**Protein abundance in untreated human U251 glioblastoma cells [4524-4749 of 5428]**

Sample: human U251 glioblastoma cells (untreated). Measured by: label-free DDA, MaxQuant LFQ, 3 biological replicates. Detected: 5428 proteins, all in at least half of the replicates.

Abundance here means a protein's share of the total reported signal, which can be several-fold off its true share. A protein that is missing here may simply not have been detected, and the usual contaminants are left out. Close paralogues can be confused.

4524. ARL6 ADP-ribosylation factor-like protein 6; 7.9 ppm
4525. ZGPAT Zinc finger CCCH-type with G patch domain-containing protein; 7.8 ppm
4526. TFCP2 Alpha-globin transcription factor CP2; 7.8 ppm
4527. TIMM10 Mitochondrial import inner membrane translocase subunit Tim10; 7.8 ppm, detected in 2 of 3
4528. SYF2 Pre-mRNA-splicing factor SYF2; 7.8 ppm
4529. TEX264 Testis-expressed protein 264; 7.8 ppm
4530. RNGTT mRNA-capping enzyme; 7.8 ppm
4531. NEDD1 Protein NEDD1; 7.8 ppm
4532. MECR Enoyl-[acyl-carrier-protein] reductase, mitochondrial; 7.8 ppm
4533. WDR4 tRNA (guanine-N(7)-)-methyltransferase non-catalytic subunit WDR4; 7.8 ppm
4534. DVL2 Segment polarity protein dishevelled homolog DVL-2; 7.7 ppm
4535. CRYZL1 Quinone oxidoreductase-like protein 1; 7.7 ppm
4536. KDM5C Lysine-specific demethylase 5C; 7.7 ppm
4537. ZMAT2 Zinc finger matrin-type protein 2; 7.7 ppm
4538. P3H4 Endoplasmic reticulum protein SC65; 7.7 ppm
4539. SLC52A2 Solute carrier family 52, riboflavin transporter, member 2; 7.7 ppm
4540. EXOG Nuclease EXOG, mitochondrial; 7.7 ppm
4541. BLTP2 Bridge-like lipid transfer protein family member 2; 7.7 ppm
4542. CCDC97 Coiled-coil domain-containing protein 97; 7.6 ppm
4543. LRRC20 Leucine-rich repeat-containing protein 20; 7.6 ppm
4544. DPH1 2-(3-amino-3-carboxypropyl)histidine synthase subunit 1; 7.6 ppm
4545. IDS Iduronate 2-sulfatase; 7.6 ppm
4546. MIER1 Mesoderm induction early response protein 1; 7.6 ppm
4547. PIP4K2A Phosphatidylinositol 5-phosphate 4-kinase type-2 alpha; 7.6 ppm
4548. CRYL1 Lambda-crystallin homolog; 7.6 ppm
4549. FAM169A Soluble lamin-associated protein of 75 kDa; 7.6 ppm
4550. GOLPH3L Golgi phosphoprotein 3-like; 7.6 ppm
4551. CA13 Carbonic anhydrase 13; 7.6 ppm
4552. CWC22 Pre-mRNA-splicing factor CWC22 homolog; 7.6 ppm
4553. ADARB1 Double-stranded RNA-specific editase 1; 7.6 ppm
4554. GUF1 Translation factor GUF1, mitochondrial; 7.6 ppm
4555. COQ8B Atypical kinase COQ8B, mitochondrial; 7.6 ppm
4556. SMG9 Nonsense-mediated mRNA decay factor SMG9; 7.6 ppm
4557. UBR2 E3 ubiquitin-protein ligase UBR2; 7.6 ppm
4558. PNPLA8 Calcium-independent phospholipase A2-gamma; 7.5 ppm
4559. MKRN2 E3 ubiquitin-protein ligase makorin-2; 7.5 ppm
4560. OAS3 2'-5'-oligoadenylate synthase 3; 7.5 ppm
4561. SERAC1 Protein SERAC1; 7.5 ppm
4562. SPOUT1 28S rRNA (uridine-N(3))-methyltransferase; 7.5 ppm, detected in 2 of 3
4563. RBM34 RNA-binding protein 34; 7.5 ppm, detected in 2 of 3
4564. RIMOC1 RAB7A-interacting MON1-CCZ1 complex subunit 1; 7.5 ppm, detected in 2 of 3
4565. RNF214 RING finger protein 214; 7.5 ppm
4566. NTPCR Cancer-related nucleoside-triphosphatase; 7.5 ppm
4567. TBC1D17 TBC1 domain family member 17; 7.5 ppm
4568. PHC3 Polyhomeotic-like protein 3; 7.5 ppm
4569. NDUFC1 NADH dehydrogenase [ubiquinone] 1 subunit C1, mitochondrial; 7.5 ppm
4570. DDX3Y ATP-dependent RNA helicase DDX3Y; 7.5 ppm, detected in 2 of 3
4571. ASB1 Ankyrin repeat and SOCS box protein 1; 7.5 ppm
4572. KBTBD4 Kelch repeat and BTB domain-containing protein 4; 7.5 ppm
4573. STEAP3 Metalloreductase STEAP3; 7.5 ppm
4574. NDUFAF7 Protein arginine methyltransferase NDUFAF7, mitochondrial; 7.5 ppm
4575. LRCH1 Leucine-rich repeat and calponin homology domain-containing protein 1; 7.5 ppm
4576. TAOK2 Serine/threonine-protein kinase TAO2; 7.5 ppm, detected in 2 of 3
4577. GMPR GMP reductase 1; 7.5 ppm
4578. ORMDL2 ORM1-like protein 2; 7.5 ppm
4579. KLHL13 Kelch-like protein 13; 7.5 ppm
4580. ZNF462 Zinc finger protein 462; 7.5 ppm, detected in 2 of 3
4581. RBM15B Putative RNA-binding protein 15B; 7.5 ppm
4582. MED25 Mediator of RNA polymerase II transcription subunit 25; 7.5 ppm
4583. CDC37L1 Hsp90 co-chaperone Cdc37-like 1; 7.5 ppm
4584. PAIP2 Polyadenylate-binding protein-interacting protein 2; 7.4 ppm
4585. RFX1 MHC class II regulatory factor RFX1; 7.4 ppm
4586. ARID1B AT-rich interactive domain-containing protein 1B; 7.4 ppm
4587. CHEK1 Serine/threonine-protein kinase Chk1; 7.4 ppm
4588. FAM120C Constitutive coactivator of PPAR-gamma-like protein 2; 7.4 ppm
4589. STK11IP Serine/threonine-protein kinase 11-interacting protein; 7.4 ppm
4590. ANKRD54 Ankyrin repeat domain-containing protein 54; 7.4 ppm
4591. CCDC134 Coiled-coil domain-containing protein 134; 7.4 ppm
4592. USP34 Ubiquitin carboxyl-terminal hydrolase 34; 7.4 ppm
4593. TRIM65 E3 ubiquitin-protein ligase TRIM65; 7.4 ppm
4594. TERF2 Telomeric repeat-binding factor 2; 7.4 ppm
4595. CDC42EP3 Cdc42 effector protein 3; 7.4 ppm
4596. BOD1 Biorientation of chromosomes in cell division protein 1; 7.4 ppm
4597. PHC2 Polyhomeotic-like protein 2; 7.4 ppm, detected in 2 of 3
4598. FOSL2 Fos-related antigen 2; 7.4 ppm
4599. MRPL33 Large ribosomal subunit protein bL33m; 7.4 ppm
4600. ABL2 Tyrosine-protein kinase ABL2; 7.4 ppm, detected in 2 of 3
4601. POMP Proteasome maturation protein; 7.4 ppm
4602. CENPC Centromere protein C; 7.4 ppm, detected in 2 of 3
4603. ANKRD40 Ankyrin repeat domain-containing protein 40; 7.4 ppm
4604. FAM120B Constitutive coactivator of peroxisome proliferator-activated receptor gamma; 7.4 ppm
4605. SPAG7 Sperm-associated antigen 7; 7.4 ppm
4606. NMNAT1 Nicotinamide/nicotinic acid mononucleotide adenylyltransferase 1; 7.3 ppm
4607. TRAPPC1 Trafficking protein particle complex subunit 1; 7.3 ppm
4608. ELP4 Elongator complex protein 4; 7.3 ppm
4609. SIRT5 NAD-dependent protein deacylase sirtuin-5, mitochondrial; 7.3 ppm
4610. PDK1 [Pyruvate dehydrogenase (acetyl-transferring)] kinase isozyme 1, mitochondrial; 7.3 ppm
4611. RXRB Retinoic acid receptor RXR-beta; 7.3 ppm
4612. DIP2A Disco-interacting protein 2 homolog A; 7.3 ppm
4613. SLC39A1 Zinc transporter ZIP1; 7.3 ppm
4614. SMYD2 N-lysine methyltransferase SMYD2; 7.2 ppm
4615. PLK1 Serine/threonine-protein kinase PLK1; 7.2 ppm
4616. SVIP Small VCP/p97-interacting protein; 7.2 ppm, detected in 2 of 3
4617. AP5B1 AP-5 complex subunit beta-1; 7.2 ppm
4618. EHMT2 Histone-lysine N-methyltransferase EHMT2; 7.2 ppm
4619. TOP3A DNA topoisomerase 3-alpha; 7.2 ppm
4620. DUS2 tRNA-dihydrouridine(20) synthase [NAD(P)+]-like; 7.2 ppm
4621. NAT14 Probable N-acetyltransferase 14; 7.2 ppm
4622. VANGL1 Vang-like protein 1; 7.2 ppm
4623. TLE5 TLE family member 5; 7.2 ppm
4624. TUBGCP4 Gamma-tubulin complex component 4; 7.2 ppm
4625. PTPRB Receptor-type tyrosine-protein phosphatase beta; 7.2 ppm
4626. BORCS7 BLOC-1-related complex subunit 7; 7.2 ppm, detected in 2 of 3
4627. PLCH1 1-phosphatidylinositol 4,5-bisphosphate phosphodiesterase eta-1; 7.1 ppm
4628. LARP6 La-related protein 6; 7.1 ppm
4629. ACAD8 Isobutyryl-CoA dehydrogenase, mitochondrial; 7.1 ppm, detected in 2 of 3
4630. FRG1 Protein FRG1; 7.1 ppm
4631. AVEN Cell death regulator Aven; 7.1 ppm
4632. NAV1 Neuron navigator 1; 7.1 ppm
4633. CNOT4 CCR4-NOT transcription complex subunit 4; 7.1 ppm
4634. GNG10/DNAJC25 Guanine nucleotide-binding protein G(I)/G(S)/G(O) subunit gamma-10; 7.1 ppm, detected in 2 of 3
4635. HPS6 BLOC-2 complex member HPS6; 7.1 ppm
4636. PAM Peptidyl-glycine alpha-amidating monooxygenase; 7.1 ppm
4637. ITM2C Integral membrane protein 2C; 7.1 ppm
4638. HECTD4 Probable E3 ubiquitin-protein ligase HECTD4; 7.1 ppm
4639. COMMD3 COMM domain-containing protein 3; 7.1 ppm
4640. UEVLD Ubiquitin-conjugating enzyme E2 variant 3; 7.1 ppm
4641. PRPF18 Pre-mRNA-splicing factor 18; 7.1 ppm
4642. RUNX2 Runt-related transcription factor 2; 7 ppm
4643. CREBBP CREB-binding protein; 7 ppm
4644. FNBP4 Formin-binding protein 4; 7 ppm
4645. LMBRD1 Lysosomal cobalamin transport escort protein LMBD1; 7 ppm, detected in 2 of 3
4646. ABHD6 Monoacylglycerol lipase ABHD6; 7 ppm, detected in 2 of 3
4647. P3H3 Prolyl 3-hydroxylase 3; 7 ppm
4648. PHF23 PHD finger protein 23; 7 ppm
4649. BRD3 Bromodomain-containing protein 3; 7 ppm
4650. SERINC3 Serine incorporator 3; 7 ppm
4651. H0YC42 Tumor protein D52; 7 ppm, detected in 2 of 3
4652. MGAT1 Alpha-1,3-mannosyl-glycoprotein 2-beta-N-acetylglucosaminyltransferase; 7 ppm
4653. MALSU1 Mitochondrial assembly of ribosomal large subunit protein 1; 7 ppm
4654. INTS5 Integrator complex subunit 5; 7 ppm
4655. TRMU Mitochondrial tRNA-specific 2-thiouridylase 1; 7 ppm
4656. MGAT2 Alpha-1,6-mannosyl-glycoprotein 2-beta-N-acetylglucosaminyltransferase; 6.9 ppm
4657. RICTOR Rapamycin-insensitive companion of mTOR; 6.9 ppm
4658. CNOT6L CCR4-NOT transcription complex subunit 6-like; 6.9 ppm
4659. ATR Serine/threonine-protein kinase ATR; 6.9 ppm
4660. RPUSD2 Pseudouridylate synthase RPUSD2; 6.9 ppm
4661. FOXO3 Forkhead box protein O3; 6.9 ppm
4662. POLR1F DNA-directed RNA polymerase I subunit RPA43; 6.9 ppm
4663. UNK RING finger protein unkempt homolog; 6.9 ppm
4664. PRKRIP1 PRKR-interacting protein 1; 6.9 ppm
4665. FBXW9 F-box/WD repeat-containing protein 9; 6.9 ppm, detected in 2 of 3
4666. OSBPL6 Oxysterol-binding protein-related protein 6; 6.9 ppm
4667. RNF123 E3 ubiquitin-protein ligase RNF123; 6.8 ppm
4668. DCAF16 DDB1- and CUL4-associated factor 16; 6.8 ppm
4669. PEX6 Peroxisomal ATPase PEX6; 6.8 ppm
4670. WDR73 Integrator complex assembly factor WDR73; 6.8 ppm
4671. EFNB2 Ephrin-B2; 6.8 ppm
4672. HSF1 Heat shock factor protein 1; 6.8 ppm
4673. C9orf78 Splicing factor C9orf78; 6.8 ppm, detected in 2 of 3
4674. NISCH Nischarin; 6.8 ppm, detected in 2 of 3
4675. GINS4 DNA replication complex GINS protein SLD5; 6.8 ppm
4676. LPIN1 Phosphatidate phosphatase LPIN1; 6.8 ppm
4677. TMEM65 Transmembrane protein 65; 6.8 ppm
4678. F3 Tissue factor; 6.8 ppm
4679. LDAH Lipid droplet-associated hydrolase; 6.8 ppm
4680. KIF21A Kinesin-like protein KIF21A; 6.8 ppm
4681. MT-CYB Cytochrome b; 6.8 ppm, detected in 2 of 3
4682. ITSN2 Intersectin-2; 6.8 ppm
4683. TWSG1 Twisted gastrulation protein homolog 1; 6.7 ppm
4684. COL4A1 Collagen alpha-1(IV) chain; 6.7 ppm
4685. VIPAS39 Spermatogenesis-defective protein 39 homolog; 6.7 ppm, detected in 2 of 3
4686. CUEDC1 CUE domain-containing protein 1; 6.7 ppm
4687. TSPAN15 Tetraspanin-15; 6.7 ppm
4688. TCP11L1 T-complex protein 11-like protein 1; 6.7 ppm
4689. LHFPL2 LHFPL tetraspan subfamily member 2 protein; 6.7 ppm
4690. CASC3 Protein CASC3; 6.7 ppm
4691. SELENOS Selenoprotein S; 6.7 ppm
4692. SMAD2 Mothers against decapentaplegic homolog 2; 6.7 ppm
4693. PIK3CB Phosphatidylinositol 4,5-bisphosphate 3-kinase catalytic subunit beta isoform; 6.7 ppm
4694. INTS13 Integrator complex subunit 13; 6.7 ppm
4695. NSMCE4A Non-structural maintenance of chromosomes element 4 homolog A; 6.7 ppm
4696. PLSCR1 Phospholipid scramblase 1; 6.7 ppm
4697. RELL1 RELT-like protein 1; 6.7 ppm
4698. SMYD3 Histone-lysine N-methyltransferase SMYD3; 6.7 ppm
4699. TMEM161A Transmembrane protein 161A; 6.6 ppm
4700. FEZ2 Fasciculation and elongation protein zeta-2; 6.6 ppm
4701. COBLL1 Cordon-bleu protein-like 1; 6.6 ppm
4702. ST3GAL4 CMP-N-acetylneuraminate-beta-galactosamide-alpha-2,3-sialyltransferase 4; 6.6 ppm
4703. ARSA Arylsulfatase A; 6.6 ppm
4704. BORCS5 BLOC-1-related complex subunit 5; 6.6 ppm
4705. PEX1 Peroxisomal ATPase PEX1; 6.6 ppm
4706. CHD8 Chromodomain-helicase-DNA-binding protein 8; 6.6 ppm
4707. MRPS24 Small ribosomal subunit protein uS3m; 6.6 ppm, detected in 2 of 3
4708. PTPRA Receptor-type tyrosine-protein phosphatase alpha; 6.5 ppm
4709. REEP4 Receptor expression-enhancing protein 4; 6.5 ppm
4710. LHPP Phospholysine phosphohistidine inorganic pyrophosphate phosphatase; 6.5 ppm
4711. NSMCE1 Non-structural maintenance of chromosomes element 1 homolog; 6.5 ppm
4712. RAP1A Ras-related protein Rap-1A; 6.5 ppm, detected in 2 of 3
4713. MAPKAPK3 MAP kinase-activated protein kinase 3; 6.5 ppm, detected in 2 of 3
4714. NAXD ATP-dependent (S)-NAD(P)H-hydrate dehydratase; 6.5 ppm
4715. AKAP10 A-kinase anchor protein 10, mitochondrial; 6.5 ppm
4716. EP400 E1A-binding protein p400; 6.5 ppm
4717. DOLPP1 Dolichyldiphosphatase 1; 6.5 ppm
4718. PANK2 Pantothenate kinase 2, mitochondrial; 6.5 ppm
4719. CASKIN2 Caskin-2; 6.5 ppm
4720. IFRD1 Interferon-related developmental regulator 1; 6.5 ppm
4721. DPH2 2-(3-amino-3-carboxypropyl)histidine synthase subunit 2; 6.5 ppm
4722. RSBN1L Lysine-specific demethylase RSBN1L; 6.4 ppm
4723. TMEM87B Transmembrane protein 87B; 6.4 ppm
4724. KDM2A Lysine-specific demethylase 2A; 6.4 ppm
4725. ID1 DNA-binding protein inhibitor ID-1; 6.4 ppm
4726. TECPR1 Tectonin beta-propeller repeat-containing protein 1; 6.4 ppm
4727. RBM5 RNA-binding protein 5; 6.4 ppm
4728. CAMSAP1 Calmodulin-regulated spectrin-associated protein 1; 6.4 ppm
4729. DMXL1 DmX-like protein 1; 6.4 ppm
4730. ARL4C ADP-ribosylation factor-like protein 4C; 6.4 ppm
4731. WDR7 WD repeat-containing protein 7; 6.4 ppm
4732. UQCC1 Ubiquinol-cytochrome c reductase complex assembly factor 1; 6.4 ppm
4733. CDK13 Cyclin-dependent kinase 13; 6.4 ppm
4734. AGPAT1 1-acyl-sn-glycerol-3-phosphate acyltransferase alpha; 6.4 ppm
4735. RANBP10 Ran-binding protein 10; 6.4 ppm
4736. PPP2R5A Serine/threonine-protein phosphatase 2A 56 kDa regulatory subunit alpha isoform; 6.4 ppm
4737. TFE3 Transcription factor E3; 6.4 ppm
4738. CFAP36 Cilia- and flagella-associated protein 36; 6.3 ppm
4739. ZNHIT2 Zinc finger HIT domain-containing protein 2; 6.3 ppm
4740. TRMT5 tRNA (guanine(37)-N(1))-methyltransferase; 6.3 ppm
4741. MZT1 Mitotic-spindle organizing protein 1; 6.3 ppm
4742. DDX52 Probable ATP-dependent RNA helicase DDX52; 6.3 ppm
4743. CHTF18 Chromosome transmission fidelity protein 18 homolog; 6.3 ppm
4744. CFI Complement factor I; 6.3 ppm
4745. BTN2A1/BTN2A2 Butyrophilin subfamily 2 member A1; 6.3 ppm
4746. TMBIM6 Bax inhibitor 1; 6.3 ppm, detected in 2 of 3
4747. DDI2 Protein DDI1 homolog 2; 6.3 ppm
4748. TDRKH Tudor and KH domain-containing protein; 6.3 ppm
4749. RPS6KA5 Ribosomal protein S6 kinase alpha-5; 6.3 ppm